== FTH1 – Ferritin heavy chain, Oryctolagus cuniculus ==

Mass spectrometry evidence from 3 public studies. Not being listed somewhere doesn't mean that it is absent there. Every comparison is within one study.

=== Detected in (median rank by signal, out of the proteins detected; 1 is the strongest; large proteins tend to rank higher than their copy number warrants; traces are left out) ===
liver (Oryctolagus cuniculus with Rabbit haemorrhagic disease virus); rank 280 of 1200 (1 study)
liver; rank 460 of 970 (2 studies, 420 to 500)
heart left ventricle; rank 1300 of 4300 (1 study)